Leaf proteome of miR156-overexpressing alfalfa (Medicago sativa) grown without stress (1 to 390 of 1560)

Leaves were collected from two-month-old alfalfa plants of a transgenic line overexpressing microRNA156, propagated from stem cuttings and grown in a greenhouse at 22 °C. miR156 represses SQUAMOSA promoter binding protein-like (SPL) transcription factors, and its overexpression in alfalfa increases biomass and delays flowering. Proteins were matched to Medicago truncatula sequences because an alfalfa reference was not available.

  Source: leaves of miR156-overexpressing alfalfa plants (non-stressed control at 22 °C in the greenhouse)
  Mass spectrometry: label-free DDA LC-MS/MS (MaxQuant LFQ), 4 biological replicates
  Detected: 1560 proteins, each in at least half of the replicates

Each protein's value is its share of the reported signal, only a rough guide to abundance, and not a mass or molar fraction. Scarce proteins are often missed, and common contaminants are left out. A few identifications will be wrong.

| rank | gene name | protein name | amount (%) |
| --- | --- | --- | --- |
| 1 | 25489329 | Ribulose bisphosphate carboxylase/oxygenase activase, chloroplastic | 7.2 |
| 2 | MTR_7g021780 | ATP synthase subunit beta, plastid | 3.3 |
| 3 | 11428618 | Lipoxygenase | 3.1 |
| 4 | MTR_4g051270 | Ribulose bisphosphate carboxylase large chain | 2.7 |
| 5 | psbB | Photosystem II CP47 reaction center protein | 2.3 |
| 6 | 11421966 | Phosphoglycerate kinase | 2.2 |
| 7 | 25501656 | 33 kDa subunit of oxygen evolving system of photosystem II | 1.9 |
| 8 | 25493394 | Chlorophyll a-b binding protein, chloroplastic | 1.7 |
| 9 | 11437530 | Glyceraldehyde-3-phosphate dehydrogenase | 1.7 |
| 10 | 11418744 | Ferredoxin--NADP reductase, chloroplastic | 1.5 |
| 11 | psbE | Cytochrome b559 subunit alpha | 1.5 |
| 12 | MTR_0002s0420 | Photosystem II D2 protein | 1.4 |
| 13 | 25499987 | 16 kDa subunit of oxygen evolving system of photosystem II | 1.4 |
| 14 | 25495654 | Elongation factor 1-alpha | 1.4 |
| 15 | atpA | ATP synthase subunit alpha | 1.2 |
| 16 | 11412336 | Phosphoribulokinase | 1.2 |
| 17 | MTR_7g086300 | 5-methyltetrahydropteroyltriglutamate--homocysteine S-methyltransferase | 1.2 |
| 18 | 11407960 | Glyceraldehyde-3-phosphate dehydrogenase | 1 |
| 19 | MTR_2g070420 | (S)-2-hydroxy-acid oxidase | 0.95 |
| 20 | 25490561 | 23 kDa subunit of oxygen evolving system of photosystem II | 0.92 |
| 21 | 25489617 | Lipoxygenase | 0.9 |
| 22 | 25490307 | Catalase | 0.86 |
| 23 | 25496571 | Chlorophyll a-b binding protein, chloroplastic | 0.81 |
| 24 | 11446905 | Caffeic acid O-methyltransferase | 0.78 |
| 25 | 25491473 | Tubulin beta chain | 0.67 |
| 26 | 11428156 | Glyceraldehyde-3-phosphate dehydrogenase | 0.65 |
| 27 | 11428425 | Carbonic anhydrase | 0.65 |
| 28 | 11438662 | Photosystem I reaction center subunit II, chloroplastic | 0.62 |
| 29 | 11412641 | Elongation factor Tu | 0.6 |
| 30 | 11437303 | Aminomethyltransferase | 0.6 |
| 31 | 25499389 | phosphopyruvate hydratase | 0.6 |
| 32 | 25494983 | Chlorophyll a-b binding protein, chloroplastic | 0.57 |
| 33 | 25486640 | S-adenosylmethionine synthase | 0.57 |
| 34 | 11431140 | Actin 2 | 0.55 |
| 35 | 11407939 | F0F1-type ATP synthase, delta subunit | 0.54 |
| 36 | 25490290 | ATP-dependent zinc metalloprotease FTSH | 0.54 |
| 37 | 11405458 | Serine hydroxymethyltransferase | 0.54 |
| 38 | 11421390 | ribose-5-phosphate isomerase | 0.54 |
| 39 | GS2 | Glutamine synthetase | 0.51 |
| 40 | 25493413 | ATP-dependent zinc metalloprotease FTSH protein | 0.5 |
| 41 | 11430346 | Chlorophyll a-b binding protein, chloroplastic | 0.49 |
| 42 | 11408199 | Sedoheptulose-1,7-bisphosphatase, chloroplastic | 0.46 |
| 43 | psbD | Photosystem II D2 protein | 0.45 |
| 44 | 11422473 | Chlorophyll a-b binding protein, chloroplastic | 0.45 |
| 45 | 11445395 | Fructose-bisphosphate aldolase | 0.45 |
| 46 | 25483153 | Translation elongation factor EF-2 subunit | 0.41 |
| 47 | petA | Cytochrome f | 0.38 |
| 48 | 11432749 | General regulatory factor 2 | 0.37 |
| 49 | 25485440 | ATP synthase subunit beta | 0.36 |
| 50 | 25485729 | Glutathione S-transferase | 0.35 |
| 51 | 11427739 | plastoquinol--plastocyanin reductase | 0.35 |
| 52 | 11433850 | 70 kDa heat shock protein | 0.35 |
| 53 | 25502524 | Malate dehydrogenase | 0.33 |
| 54 | 11434875 | Chlorophyll a-b binding protein, chloroplastic | 0.33 |
| 55 | 11429465 | Germin-like protein | 0.32 |
| 56 | 25500270 | 1-deoxy-D-xylulose-5-phosphate reductoisomerase | 0.32 |
| 57 | 11441068 | Glyceraldehyde-3-phosphate dehydrogenase | 0.32 |
| 58 | 11415278 | Glycine cleavage system P protein | 0.31 |
| 59 | 25491171 | V-type proton ATPase catalytic subunit A | 0.31 |
| 60 | 11441719 | Peroxiredoxin Q, chloroplastic | 0.31 |
| 61 | 25492495 | Heat shock cognate 70 kDa protein | 0.31 |
| 62 | 25484726 | Peptidyl-prolyl cis-trans isomerase | 0.3 |
| 63 | 25491143 | ATP-dependent Clp protease ATP-binding subunit | 0.3 |
| 64 | 25492419 | RuBisCO large subunit-binding protein | 0.3 |
| 65 | 11432745 | Tubulin alpha chain | 0.29 |
| 66 | MTR_3g035600 | Photosystem I P700 chlorophyll a apoprotein A1 | 0.29 |
| 67 | 25482039 | Putative chaperonin Cpn60/TCP-1 family, groEL-like apical domain, groEL-like equatorial | 0.28 |
| 68 | 11424739 | Phosphoglycerate kinase | 0.28 |
| 69 | 11436781 | Glutaredoxin-dependent peroxiredoxin | 0.27 |
| 70 | 11431141 | Photosystem I reaction center subunit N, chloroplastic | 0.26 |
| 71 | 25500504 | Lipoxygenase | 0.26 |
| 72 | 11437370 | Putative L-ascorbate peroxidase | 0.26 |
| 73 | 11414228 | Papain family cysteine protease | 0.26 |
| 74 | 25492621 | Lipoxygenase | 0.26 |
| 75 | 25487627 | Photosystem II Pbs27 protein | 0.24 |
| 76 | 25486501 | Germin-like protein | 0.24 |
| 77 | 11432951 | ATPase, AAA-type, CDC48 protein | 0.23 |
| 78 | MTR_2g023290 | F-ATPase gamma subunit | 0.23 |
| 79 | MTR_4g112530 | Extracellular calcium sensing receptor | 0.23 |
| 80 | 11431027 | Thioredoxin-like protein | 0.22 |
| 81 | 11424678 | transketolase | 0.22 |
| 82 | 25499634 | Putative NAD(P)-binding domain-containing protein | 0.21 |
| 83 | 11405683 | malate dehydrogenase | 0.21 |
| 84 | 11405827 | 33 kDa subunit of oxygen evolving system of photosystem II | 0.21 |
| 85 | 25485608 | glycerate dehydrogenase | 0.21 |
| 86 | 11422014 | Lipoxygenase | 0.21 |
| 87 | 11423533 | Heat shock protein 81-2 | 0.2 |
| 88 | 25490199 | Allergenic isoflavone reductase-like protein Bet protein | 0.2 |
| 89 | 11421324 | Adenosine kinase | 0.2 |
| 90 | MTR_1g052165 | S-formylglutathione hydrolase | 0.19 |
| 91 | 11412950 | protein disulfide-isomerase | 0.19 |
| 92 | MTR_0212s0040 | ATP synthase subunit alpha, mitochondrial | 0.19 |
| 93 | 11416588 | ADP-ribosylation factor | 0.19 |
| 94 | AHC2 | Adenosylhomocysteinase | 0.18 |
| 95 | 25500617 | Starch synthase, chloroplastic/amyloplastic | 0.18 |
| 96 | 5333175 | Photosystem II protein D1 | 0.18 |
| 97 | 25485635 | Vacuolar proton pump subunit B | 0.18 |
| 98 | 11416005 | Ribulose bisphosphate carboxylase small subunit, chloroplastic | 0.18 |
| 99 | 25485824 | Histone H2B | 0.18 |
| 100 | sucS1 | Sucrose synthase | 0.17 |
| 101 | 11426970 | 40S ribosomal protein S7 | 0.17 |
| 102 | 25502230 | Heat shock 70 kDa protein | 0.17 |
| 103 | 25492671 | fructokinase | 0.17 |
| 104 | 25492460 | Histone H4 | 0.17 |
| 105 | 25493149 | Pollen Ole e I family allergen | 0.17 |
| 106 | 25497707 | Oxygen-evolving complex/thylakoid lumenal 25.6 kDa protein | 0.17 |
| 107 | 11416041 | Aconitate hydratase | 0.17 |
| 108 | MTR_2g096610 | Histone H2A | 0.17 |
| 109 | hpl1 | 9/13 hydroperoxide lyase | 0.16 |
| 110 | 11405923 | Putative Acid phosphatase | 0.16 |
| 111 | 11405314 | Chlorophyll a-b binding protein, chloroplastic | 0.16 |
| 112 | 11445571 | Endoplasmin homolog | 0.16 |
| 113 | 25498664 | fructose-bisphosphatase | 0.16 |
| 114 | 25488121 | Translationally-controlled tumor protein homolog | 0.16 |
| 115 | 25489685 | Protein disulfide-isomerase | 0.15 |
| 116 | 11405719 | Peroxidase | 0.15 |
| 117 | 11406674 | Chlorophyll a-b binding protein, chloroplastic | 0.15 |
| 118 | 11433048 | Annexin | 0.15 |
| 119 | 25486575 | Sucrose synthase | 0.14 |
| 120 | 25494464 | Presequence protease | 0.14 |
| 121 | AHC1 | Adenosylhomocysteinase | 0.14 |
| 122 | 11444422 | RNA helicase | 0.14 |
| 123 | 11426844 | Plastocyanin | 0.14 |
| 124 | 11429113 | V-type proton ATPase subunit C | 0.14 |
| 125 | 11446939 | caffeoyl-CoA O-methyltransferase | 0.13 |
| 126 | MTR_4g071880 | Fructose-bisphosphate aldolase | 0.13 |
| 127 | 25499388 | Glutaredoxin-dependent peroxiredoxin | 0.13 |
| 128 | 11422377 | Outer plastidial membrane protein porin | 0.13 |
| 129 | 11412374 | Malic enzyme | 0.13 |
| 130 | 11410793 | Cinnamoyl-CoA reductase-like protein | 0.13 |
| 131 | 25498184 | mitochondrial processing peptidase | 0.13 |
| 132 | 11436321 | NADP-dependent glyceraldehyde-3-phosphate dehydrogenase | 0.13 |
| 133 | 11421063 | Ferritin | 0.12 |
| 134 | 25489024 | Eukaryotic aspartyl protease family protein | 0.12 |
| 135 | 11409437 | Glutamate-glyoxylate aminotransferase | 0.12 |
| 136 | 11439557 | Cytosol aminopeptidase family protein | 0.12 |
| 137 | 25484007 | V-type proton ATPase subunit G | 0.12 |
| 138 | 25484054 | 60S ribosomal L4-like protein | 0.12 |
| 139 | 11411271 | Clathrin heavy chain | 0.11 |
| 140 | 11435852 | 2,3-bisphosphoglycerate-independent phosphoglycerate mutase | 0.11 |
| 141 | 11407139 | adenylate kinase | 0.11 |
| 142 | 25495273 | Putative Band 7 domain-containing protein | 0.11 |
| 143 | 11429745 | Putative NAD(P)-binding domain-containing protein | 0.11 |
| 144 | 11415840 | Serine hydroxymethyltransferase | 0.11 |
| 145 | 25482213 | CDSP32 protein (Drought-induced stress protein of 32 kDa) | 0.11 |
| 146 | 11405919 | Large ribosomal subunit protein bL9c | 0.11 |
| 147 | 11405167 | Large ribosomal subunit protein uL5c | 0.11 |
| 148 | 11444406 | Peptidyl-prolyl cis-trans isomerase | 0.11 |
| 149 | 11415038 | glutamate synthase (ferredoxin) | 0.11 |
| 150 | 11429564 | Ribosome-recycling factor, chloroplastic | 0.11 |
| 151 | 25490405 | Chlorophyll a-b binding protein, chloroplastic | 0.11 |
| 152 | 11408319 | Tubulin alpha chain | 0.1 |
| 153 | 11442149 | Ribulose bisphosphate carboxylase/oxygenase activase, chloroplastic | 0.1 |
| 154 | 11445796 | Plasma membrane ATPase | 0.1 |
| 155 | 11416751 | Tyrosine phosphatase, putative | 0.1 |
| 156 | 25484169 | Photosystem I reaction center subunit IV A | 0.1 |
| 157 | 25484065 | glutathione transferase | 0.099 |
| 158 | 25487887 | Cytosolic triosephosphate isomerase | 0.099 |
| 159 | 11432459 | ATP synthase, F0 subunit B | 0.099 |
| 160 | 11425257 | Pectin acetylesterase | 0.099 |
| 161 | 11435275 | Cytoplasmic C-1-tetrahydrofolate synthase | 0.099 |
| 162 | 11422618 | Guanosine nucleotide diphosphate dissociation inhibitor | 0.098 |
| 163 | 11440830 | 40S ribosomal protein S14 | 0.098 |
| 164 | 11440441 | Rhodanese-like | 0.098 |
| 165 | 11434089 | Ribonuclease | 0.097 |
| 166 | 11406940 | Putative transaldolase | 0.097 |
| 167 | 25484448 | Malate dehydrogenase | 0.096 |
| 168 | 25488733 | Glycoside hydrolase family 1 protein | 0.096 |
| 169 | 25500762 | DUF2996 family protein | 0.095 |
| 170 | MTR_8g098525 | Puromycin-sensitive aminopeptidase | 0.095 |
| 171 | 11414804 | L-ascorbate peroxidase | 0.095 |
| 172 | 25494273 | ATP synthase subunit gamma, mitochondrial | 0.095 |
| 173 | 11424391 | 14-3-3-like protein A | 0.094 |
| 174 | 11413693 | phosphoglucomutase (alpha-D-glucose-1,6-bisphosphate-dependent) | 0.094 |
| 175 | 25489165 | Putative magnesium-protoporphyrin IX monomethyl ester (Oxidative) cyclase | 0.094 |
| 176 | 11440651 | glucan endo-1,3-beta-D-glucosidase | 0.093 |
| 177 | 11407264 | phosphoenolpyruvate carboxylase | 0.093 |
| 178 | 11436731 | Rubredoxin family protein | 0.092 |
| 179 | MTR_7g110310 | S-adenosylmethionine synthase | 0.092 |
| 180 | 11421675 | caffeate O-methyltransferase | 0.09 |
| 181 | MTR_4g087520 | O-acetylserine (Thiol) lyase | 0.09 |
| 182 | 11415271 | UDP-glucose 6-dehydrogenase | 0.088 |
| 183 | 11443580 | Nascent polypeptide-associated complex subunit beta | 0.088 |
| 184 | 11433292 | Plastid fibrillin | 0.088 |
| 185 | 11418347 | Ketol-acid reductoisomerase | 0.088 |
| 186 | 11405549 | Elongation factor G, chloroplastic | 0.087 |
| 187 | 25487782 | General regulatory factor 2 | 0.086 |
| 188 | 25486289 | Photosystem I reaction center subunit III | 0.086 |
| 189 | atpF | ATP synthase CF0 B subunit | 0.084 |
| 190 | 11443341 | Heat shock cognate 70 kDa protein | 0.083 |
| 191 | 25498876 | Fasciclin-like arabinogalactan protein | 0.083 |
| 192 | 11424559 | Elongation factor 1-beta | 0.081 |
| 193 | MTR_6g461650 | ATP-dependent Clp protease | 0.081 |
| 194 | MTR_3g008250 | Prohibitin | 0.08 |
| 195 | 11439086 | Tubulin beta chain | 0.08 |
| 196 | MTR_4g108800 | ribulose-phosphate 3-epimerase | 0.079 |
| 197 | 25484575 | Granule-bound starch synthase 1, chloroplastic/amyloplastic | 0.078 |
| 198 | 25497623 | 6-phosphogluconate dehydrogenase, decarboxylating | 0.078 |
| 199 | 25483522 | Plastid lipid-associated protein | 0.078 |
| 200 | 25489243 | Dehydroascorbate reductase | 0.077 |
| 201 | 11408216 | Cofilin/actin-depolymerizing factor-like protein | 0.077 |
| 202 | 25495274 | Porin/voltage-dependent anion-selective channel protein | 0.077 |
| 203 | 11427840 | Glutamine synthetase | 0.077 |
| 204 | 11442695 | Large ribosomal subunit protein uL10c | 0.077 |
| 205 | 11427442 | Thioredoxin | 0.076 |
| 206 | 11412270 | ATP-dependent Clp protease proteolytic subunit | 0.076 |
| 207 | 11428527 | Actin-related protein 4A | 0.076 |
| 208 | 11420551 | Plastid fibrillin | 0.075 |
| 209 | 25500581 | Chlorophyll a-b binding protein, chloroplastic | 0.074 |
| 210 | 11423681 | Heat shock cognate 70 kDa protein | 0.074 |
| 211 | 25485311 | Tubulin alpha chain | 0.073 |
| 212 | 25481947 | Aspartate aminotransferase | 0.072 |
| 213 | 25490285 | Multi-copper oxidase-like protein | 0.072 |
| 214 | 11412610 | Ribulose bisphosphate carboxylase/oxygenase activase, chloroplastic | 0.072 |
| 215 | SEOc | Putative sieve element occlusion | 0.072 |
| 216 | 11443131 | Glucose-1-phosphate adenylyltransferase | 0.071 |
| 217 | 11442099 | UTP--glucose-1-phosphate uridylyltransferase | 0.071 |
| 218 | 11429725 | Pyruvate kinase | 0.071 |
| 219 | 11436178 | ATP synthase | 0.07 |
| 220 | 11436650 | glycerophosphodiester phosphodiesterase | 0.069 |
| 221 | psaC | Photosystem I iron-sulfur center | 0.069 |
| 222 | 25488609 | 40S ribosomal protein S19-1 | 0.069 |
| 223 | 11442672 | Galactose mutarotase-like | 0.069 |
| 224 | 11440541 | chitinase | 0.068 |
| 225 | 11420865 | Cytochrome b-c1 complex subunit 7 | 0.068 |
| 226 | 11417418 | Uncharacterized protein | 0.068 |
| 227 | 11417779 | GroEL-like chaperone, ATPase | 0.067 |
| 228 | 25484388 | Putative nucleotide-binding alpha-beta plait domain-containing protein | 0.067 |
| 229 | 25483862 | monodehydroascorbate reductase (NADH) | 0.066 |
| 230 | EFTS | Elongation factor Ts, mitochondrial | 0.066 |
| 231 | MTR_3g084030 | Rhodanese/cell cycle control phosphatase superfamily protein | 0.066 |
| 232 | 11417033 | NAD(P)-binding rossmann-fold protein | 0.066 |
| 233 | 25479542 | Heat shock protein 81-2 | 0.065 |
| 234 | 11433706 | Fructose-bisphosphate aldolase | 0.065 |
| 235 | 11416376 | Succinate dehydrogenase | 0.065 |
| 236 | MTR_1g013680 | GTP-binding elongation factor Tu family protein | 0.065 |
| 237 | 11439200 | Photosystem II stability/assembly factor | 0.065 |
| 238 | 25483546 | 40S ribosomal protein S5-2 | 0.064 |
| 239 | 25499599 | 60S ribosomal protein L18-3 | 0.064 |
| 240 | 11439352 | PAP fibrillin | 0.063 |
| 241 | 11436362 | D-glycerate 3-kinase | 0.063 |
| 242 | 11412510 | 40S ribosomal protein S28-1 | 0.063 |
| 243 | 11439210 | Nucleosome assembly protein | 0.062 |
| 244 | 11436721 | phosphoglycolate phosphatase | 0.062 |
| 245 | 25495180 | peptidylprolyl isomerase | 0.062 |
| 246 | 25491536 | Adenine nucleotide alpha hydrolase superfamily protein | 0.061 |
| 247 | 25493685 | 31 kDa ribonucleoprotein | 0.061 |
| 248 | 25494828 | Fructose-bisphosphate aldolase | 0.061 |
| 249 | 11433945 | Fasciclin-like arabinogalactan protein | 0.061 |
| 250 | 11433065 | signal-recognition-particle GTPase | 0.061 |
| 251 | MTR_7g034395 | Putative 2-methylene-furan-3-one reductase | 0.06 |
| 252 | 11435114 | Uncharacterized protein | 0.059 |
| 253 | 25499568 | Small ribosomal subunit protein uS2 | 0.058 |
| 254 | psbH | Photosystem II reaction center protein H | 0.058 |
| 255 | 25496687 | Glutamate decarboxylase | 0.058 |
| 256 | 11411933 | mannitol dehydrogenase | 0.058 |
| 257 | 25499089 | Elongation factor Tu | 0.058 |
| 258 | 25494137 | Dihydrolipoyl dehydrogenase | 0.057 |
| 259 | 25485421 | D-3-phosphoglycerate dehydrogenase | 0.057 |
| 260 | 11428040 | Ferritin | 0.056 |
| 261 | 11419047 | Uroporphyrinogen decarboxylase | 0.056 |
| 262 | 11414689 | Nascent polypeptide-associated complex subunit beta | 0.056 |
| 263 | 11416800 | Plastid transcriptionally active protein | 0.055 |
| 264 | 25487982 | ACT domain-containing protein ACR | 0.055 |
| 265 | 11428474 | Peroxidase | 0.055 |
| 266 | 11408159 | Photosystem I reaction center subunit XI, chloroplastic | 0.055 |
| 267 | 11437433 | Calreticulin | 0.055 |
| 268 | 11446209 | Cell wall hydroxyproline-rich glycoprotein | 0.054 |
| 269 | 25495847 | 5-methyltetrahydropteroyltriglutamate--homocysteine S-methyltransferase | 0.054 |
| 270 | 25502229 | Importin subunit beta-like protein | 0.054 |
| 271 | 11411156 | 40S ribosomal protein S15-4 | 0.054 |
| 272 | 11410310 | NADH dehydrogenase [ubiquinone] iron-sulfur protein 1, mitochondrial | 0.053 |
| 273 | 11445860 | Serine hydroxymethyltransferase | 0.053 |
| 274 | 25480916 | Thylakoid lumenal 16.5 kDa protein | 0.053 |
| 275 | 11434469 | 40S ribosomal S3-like protein | 0.052 |
| 276 | 11419485 | Regulatory particle triple-A ATPase | 0.052 |
| 277 | 11438262 | 26S proteasome regulatory particle non-ATPase subunit 12 | 0.051 |
| 278 | 11446851 | Pyridoxal 5'-phosphate synthase subunit PDX1 | 0.05 |
| 279 | 11446052 | Plant/F18G18-200 protein | 0.05 |
| 280 | 11412992 | Chaperone protein ClpB3 | 0.049 |
| 281 | 25483109 | acetyl-CoA C-acyltransferase | 0.049 |
| 282 | MTR_3g045190 | Late embryogenesis abundant protein | 0.049 |
| 283 | 25482170 | 50S ribosomal protein L31 | 0.049 |
| 284 | 11413255 | 4-hydroxy-3-methylbut-2-en-1-yl diphosphate synthase (ferredoxin), chloroplastic | 0.049 |
| 285 | His1 | Histone H1 | 0.049 |
| 286 | 25494013 | Endo-1,3-1,4-beta-D-glucanase-like protein | 0.048 |
| 287 | 25497598 | UDP-arabinopyranose mutase | 0.048 |
| 288 | 25488186 | DREPP plasma membrane protein | 0.048 |
| 289 | 25499611 | Pectinesterase | 0.048 |
| 290 | 11440629 | 60S ribosomal protein L7 | 0.047 |
| 291 | 11414879 | Protein TOC75 | 0.047 |
| 292 | 25485730 | Cobalamin biosynthesis protein | 0.047 |
| 293 | 11432980 | Glutathione peroxidase | 0.047 |
| 294 | 25496103 | Fructose-1,6-bisphosphatase, cytosolic | 0.047 |
| 295 | 11418216 | Photosystem II reaction center PsbP family protein | 0.047 |
| 296 | HPL3 | 13-hydroperoxide lyase | 0.047 |
| 297 | 11418213 | Transmembrane protein, putative | 0.047 |
| 298 | 25484645 | GDP-D-mannose-3,5-epimerase | 0.047 |
| 299 | 11439438 | Putative peptidase Do | 0.046 |
| 300 | 11414269 | Monothiol glutaredoxin-S16 protein | 0.046 |
| 301 | 25491806 | Patellin-like protein | 0.046 |
| 302 | MTR_8g010570 | NADH dehydrogenase [ubiquinone] iron-sulfur protein | 0.046 |
| 303 | ACPD | Acyl-[acyl-carrier-protein] desaturase | 0.046 |
| 304 | 25479866 | Eukaryotic aspartyl protease family protein | 0.046 |
| 305 | 25495172 | Formate dehydrogenase, mitochondrial | 0.046 |
| 306 | 11420139 | magnesium-protoporphyrin IX monomethyl ester (oxidative) cyclase | 0.046 |
| 307 | 11424505 | RNA helicase | 0.046 |
| 308 | 11424765 | ACT domain-containing protein ACR | 0.046 |
| 309 | 11405976 | Polyketide cyclase/dehydrase and lipid transporter | 0.045 |
| 310 | 11422615 | Import component Toc86/159, G and M domain protein | 0.045 |
| 311 | TIL' | Putative zeaxanthin epoxidase | 0.045 |
| 312 | 11443322 | 2-oxoglutarate dehydrogenase, mitochondrial | 0.045 |
| 313 | 11436552 | Glucose-1-phosphate adenylyltransferase | 0.045 |
| 314 | 11426408 | serine--tRNA ligase | 0.045 |
| 315 | 25488389 | Elongation factor 1-beta | 0.044 |
| 316 | 25480321 | Glycoside hydrolase family 1 protein | 0.044 |
| 317 | 25490224 | 26S proteasome regulatory particle triple-A ATPase protein | 0.044 |
| 318 | 25493461 | Caffeoyl-CoA 3-O-methyltransferase | 0.044 |
| 319 | 11433227 | Large ribosomal subunit protein uL11c | 0.044 |
| 320 | 11437869 | Pectinesterase | 0.044 |
| 321 | 11422693 | Tubulin beta chain | 0.043 |
| 322 | MTR_4g013100 | glyoxylate reductase (NADP(+)) | 0.043 |
| 323 | 11421844 | Aconitate hydratase | 0.043 |
| 324 | 11433783 | T-complex protein 1 subunit epsilon | 0.043 |
| 325 | 25499807 | glycine--tRNA ligase | 0.043 |
| 326 | 11422613 | Cofilin/actin-depolymerizing factor-like protein | 0.042 |
| 327 | 11405457 | oligopeptidase A | 0.042 |
| 328 | 25490237 | Putative monodehydroascorbate reductase (NADH) | 0.042 |
| 329 | 11420447 | glutamate-1-semialdehyde 2,1-aminomutase | 0.042 |
| 330 | 11414757 | Protein disulfide-isomerase | 0.041 |
| 331 | 25495304 | Chlorophyll a-b binding protein, chloroplastic | 0.041 |
| 332 | 11446055 | 26S proteasome regulatory particle triple-A ATPase protein | 0.041 |
| 333 | 11436479 | Putative HAD-like domain-containing protein | 0.041 |
| 334 | 11426745 | Protein TIC 55 | 0.041 |
| 335 | 11429816 | Violaxanthin de-epoxidase | 0.041 |
| 336 | 25501479 | Alpha-glucan water dikinase | 0.041 |
| 337 | 25493284 | 26S proteasome regulatory particle triple-A ATPase protein | 0.04 |
| 338 | rpl2 | Large ribosomal subunit protein uL2cz/uL2cy | 0.04 |
| 339 | 11439308 | Mg-protoporphyrin IX chelatase | 0.04 |
| 340 | 11445084 | Polyadenylate-binding protein | 0.04 |
| 341 | 25487573 | Photosystem II biogenesis protein | 0.039 |
| 342 | 25485243 | Thiamine thiazole synthase, chloroplastic | 0.039 |
| 343 | 11413239 | phosphoenolpyruvate carboxylase | 0.039 |
| 344 | 11425956 | Isocitrate dehydrogenase [NADP] | 0.039 |
| 345 | 25502143 | 6-phosphogluconate dehydrogenase, decarboxylating | 0.039 |
| 346 | 25497919 | Polygalacturonase inhibitor | 0.038 |
| 347 | 25480072 | Ribosomal protein | 0.038 |
| 348 | 11418459 | NAD-dependent epimerase/dehydratase family protein | 0.038 |
| 349 | 11414670 | phosphoglucomutase (alpha-D-glucose-1,6-bisphosphate-dependent) | 0.037 |
| 350 | 11424137 | Peroxidase | 0.036 |
| 351 | 11434383 | D-3-phosphoglycerate dehydrogenase | 0.036 |
| 352 | 11433497 | DUF7880 domain-containing protein | 0.036 |
| 353 | 11419641 | Heat shock protein 81-2 | 0.036 |
| 354 | 11425184 | Villin | 0.036 |
| 355 | 25498196 | peptidylprolyl isomerase | 0.036 |
| 356 | 11406684 | Dicarboxylate carrier protein | 0.036 |
| 357 | 11433372 | Putative tetratricopeptide-like helical domain-containing protein | 0.036 |
| 358 | 11443478 | Rhodanese/cell cycle control phosphatase superfamily protein | 0.035 |
| 359 | 11411180 | inositol-3-phosphate synthase | 0.035 |
| 360 | 25499636 | Photosystem II reaction center PsbP family protein | 0.035 |
| 361 | 11444531 | DnaJ heat shock amino-terminal domain protein | 0.035 |
| 362 | 11407392 | 60S ribosomal protein L27a-3 | 0.034 |
| 363 | 11417397 | Nascent proteinassociated complex alpha chain | 0.034 |
| 364 | 11419287 | Large ribosomal subunit protein uL3c | 0.034 |
| 365 | 11438455 | ATP-dependent Clp protease ATP-binding subunit | 0.034 |
| 366 | 11413900 | ATP citrate synthase | 0.034 |
| 367 | 11420054 | Adenylyl cyclase-associated protein | 0.034 |
| 368 | 11436945 | Cysteine synthase/L-3-cyanoalanine synthase | 0.033 |
| 369 | 11434992 | ATP synthase subunit delta | 0.033 |
| 370 | 25485759 | Peptidyl-prolyl cis-trans isomerase | 0.033 |
| 371 | 25486106 | Aluminum induced protein with YGL and LRDR motif protein | 0.033 |
| 372 | 11430839 | Photosystem I reaction center subunit IV A | 0.033 |
| 373 | 11417021 | Small ribosomal subunit protein uS5 | 0.033 |
| 374 | 11436727 | peptidylprolyl isomerase | 0.033 |
| 375 | 11434137 | NAD-dependent isocitrate dehydrogenase | 0.033 |
| 376 | 25488009 | 4-coumarate--CoA ligase | 0.033 |
| 377 | 11435682 | Glyoxysomal fatty acid beta-oxidation MFP-A protein | 0.033 |
| 378 | 11437707 | Nucleosome/chromatin assembly factor group protein | 0.032 |
| 379 | 11410239 | small monomeric GTPase | 0.032 |
| 380 | 11411851 | 3-oxoacyl-[acyl-carrier-protein] synthase I, chloroplastic | 0.032 |
| 381 | 11434558 | protein disulfide-isomerase | 0.032 |
| 382 | 25484740 | Protoporphyrinogen oxidase | 0.032 |
| 383 | 25493886 | Putative nucleotide-binding alpha-beta plait domain-containing protein | 0.032 |
| 384 | 11419130 | Photosystem II 22 kDa protein, chloroplastic | 0.032 |
| 385 | 25499615 | Sucrose synthase | 0.032 |
| 386 | 25492551 | Adenine nucleotide alpha hydrolase superfamily protein | 0.032 |
| 387 | MTR_4g076030 | Uro-adherence factor A, putative | 0.032 |
| 388 | MTR_3g095490 | carbamoyl-phosphate synthase (glutamine-hydrolyzing) | 0.031 |
| 389 | 11419833 | Transmembrane protein, putative | 0.031 |
| 390 | MTR_1g069645 | Succinate--CoA ligase [ADP-forming] subunit beta, mitochondrial | 0.031 |

Chloroplast proteins dominate the top of the list: Rubisco activase, plastid ATP synthase subunits, the Rubisco large chain, photosystem II proteins and Calvin cycle enzymes such as sedoheptulose-1,7-bisphosphatase and phosphoribulokinase. Catalase and glycolate oxidase reflect the strong photorespiratory activity of leaves.